**Arabidopsis thaliana ALEU, Thiol protease aleurain**

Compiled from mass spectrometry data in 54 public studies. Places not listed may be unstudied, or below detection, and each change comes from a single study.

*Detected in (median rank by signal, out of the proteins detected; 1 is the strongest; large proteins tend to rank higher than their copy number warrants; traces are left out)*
leaf; rank 560 of 2600 (13 studies, middle half 500 to 940)
seedling; rank 1100 of 3900 (16 studies, middle half 880 to 1300)
leaf epidermis; rank 1100 of 3700 (1 study)
whole plant; rank 1200 of 4500 (4 studies, 530 to 1400)
leaf epidermis (Arabidopsis thaliana with Fusarium graminearum); rank 1100 of 3600 (1 study)
root; rank 1500 of 4800 (7 studies, 300 to 2200)
cultured cells; rank 1600 of 5100 (2 studies, 1600 to 1700)
dry seed; rank 1200 of 2800 (1 study)
rosette; rank 1700 of 3800 (3 studies, 1300 to 2300)
shoot; rank 2200 of 6000 (3 studies, 1400 to 2700)
cell suspension culture; rank 2200 of 4800 (1 study)
seedling (Arabidopsis thaliana with Actinacidiphila cocklensis); rank 1500 of 2400 (1 study)
seedling (Arabidopsis thaliana with Actinacidiphila bryophytorum); rank 1600 of 2400 (1 study)

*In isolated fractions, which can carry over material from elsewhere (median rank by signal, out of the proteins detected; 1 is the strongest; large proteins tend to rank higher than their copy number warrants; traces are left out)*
leaf apoplast, apoplastic fluid (Arabidopsis thaliana with Albugo laibachii); rank 200 of 2000 (1 study)
leaf apoplast, apoplastic fluid; rank 230 of 1800 (1 study)
leaf apoplast, apoplastic fluid (Arabidopsis thaliana with Albugo candida); rank 290 of 2000 (1 study)
hypocotyl, cytosol; rank 380 of 2900 (1 study)
leaf, apoplastic fluid; rank 260 of 1300 (1 study)
cultured cells, clathrin-coated vesicles; rank 1000 of 3400 (1 study)

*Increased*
dry seeds of Arabidopsis thaliana; YFP-AFP2 overexpression vs dwa1 dwa2 double mutant, both in dwa1 dwa2 background: quantified only in YFP-AFP2 dwa1 dwa2 (n=3)
rosette leaves of hydroponically grown Arabidopsis thaliana Col-0 plants; simultaneous copper and iron deficiency vs control: 1.6x (n=4)
leaves of 28-day-old Arabidopsis thaliana plants; pNHP2 line vs wild type: 1.7x (n=3)
rosette leaves of 7-week-old Arabidopsis thaliana Col-0 plants grown in short days; gnat7 knockout vs wild type: 1.7x (n=4)
seedlings of Arabidopsis thaliana Col-0; 150 mM NaCl for 2 days vs untreated, in Col-0: 2.2x (n=3)
whole Arabidopsis thaliana plants; var1-1 mutant vs wild type, under cold stress at 12 °C: 1.6x (n=3)
Arabidopsis thaliana cell suspension cultures; light-grown vs dark-grown: 1.8x (n=4)
Arabidopsis thaliana Col-0 plants; carbon starvation vs control with carbon: 3.4x (n=4)
Arabidopsis thaliana Col-0 plants; nitrogen starvation vs control with nitrogen: 2.2x (n=4)
Arabidopsis thaliana plants; carbon starvation vs control with carbon, in atg5 knockout: 1.7x (n=4)
Arabidopsis thaliana plants; nitrogen starvation vs control with nitrogen, in atg5 knockout: 2.3x (n=4); this study has 4 more such comparisons

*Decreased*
Arabidopsis thaliana suspension cell cultures; phosphate vs phosphate-starved: 1.6x (n=4)
Arabidopsis thaliana suspension cell cultures; phosphite vs phosphate-starved: 2.3x (n=4)
leaves of hydroponically grown Arabidopsis thaliana plants carrying dexamethasone-inducible Agrobacterium ipt (DEX:IPT); cold (5 °C, 7 days) in the dark vs 20 °C at standard light, both with dexamethasone: 2.2x
roots of 11-day-old Arabidopsis thaliana seedlings; 10 mM KNO3 vs 1 mM KNO3, in Col-0 wild type: 1.9x (n=4)
roots of 11-day-old Arabidopsis thaliana seedlings; 10 mM KNO3 vs 1 mM KNO3, in anac mutant: 1.6x (n=3)
apoplastic cell wall-associated proteins extracted with CaCl2 from rosettes of Arabidopsis thaliana accession Col-0; cold acclimation vs non-acclimated: 6.3x (n=4)